Sus scrofa SEPTIN8 (Septin 8) [F1RJU9]

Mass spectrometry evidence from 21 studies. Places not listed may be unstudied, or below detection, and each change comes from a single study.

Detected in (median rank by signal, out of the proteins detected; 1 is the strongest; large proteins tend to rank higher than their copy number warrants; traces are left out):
- caudate nucleus; rank 240 of 5100 (1 study)
- cerebral cortex; rank 370 of 4600 (1 study)
- pancreatic ductal organoids; rank 1100 of 8300 (1 study)
- artery; rank 550 of 2100 (1 study)
- lung; rank 840 of 4600 (1 study)
- endometrium; rank 1000 of 5100 (1 study)
- lung lower lobe; rank 800 of 3200 (1 study)
- IPEC-J2 cells (Sus scrofa with Salmonella enterica); rank 700 of 2100 (1 study)
- lung upper lobe; rank 870 of 2900 (1 study)
- airway leukocytes; rank 810 of 2400 (1 study)
- lung; rank 1100 of 4200 (2 studies, 560 to 1600)
- longissimus dorsi muscle; rank 1200 of 5100 (1 study)
- liver; rank 1500 of 5600 (1 study)
- stomach fundus; rank 980 of 2400 (1 study)
- proximal colon; rank 1200 of 3500 (1 study)
- IPEC-J2 cells; rank 940 of 2000 (1 study)
- pancreas; rank 1700 of 6500 (2 studies, 1600 to 1800)
- jejunum; rank 1300 of 3500 (1 study)
- distal colon; rank 1300 of 3200 (1 study)
- small intestine submucosa; rank 870 of 1300 (1 study)
- ileum; rank 1400 of 3300 (1 study)
- heart left ventricle; rank 1300 of 2400 (2 studies, 820 to 1700)
- kidney; rank 1500 of 3300 (1 study)
- cecum; rank 1600 of 3500 (1 study)
- stomach pylorus; rank 1700 of 3000 (1 study)
- duodenum; rank 1900 of 3500 (1 study)
- skeletal muscle; rank 2000 of 3000 (1 study)
- anterior pituitary cells; rank 2900 of 6400 (1 study)

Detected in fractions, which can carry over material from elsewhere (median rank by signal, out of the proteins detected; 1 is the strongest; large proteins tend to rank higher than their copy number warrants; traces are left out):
- artery, decellularized extracellular matrix; rank 280 of 2400 (1 study)
- gastric parietal cells, tubulovesicles; rank 340 of 2400 (1 study)

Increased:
- skeletal muscle (tibialis cranialis) of 3.5-month-old pigs | Duchenne muscular dystrophy model (DMD exon 52 deletion) vs wild type | 1.6x (n=3)

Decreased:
- longissimus dorsi muscle of large-body Lijiang pigs | 6 months vs 0 months old, large-body Lijiang pigs | 2.4x (n=3)
- longissimus dorsi muscle of small-body Lijiang pigs | 6 months vs 0 months old, small-body Lijiang pigs | 1.9x (n=3)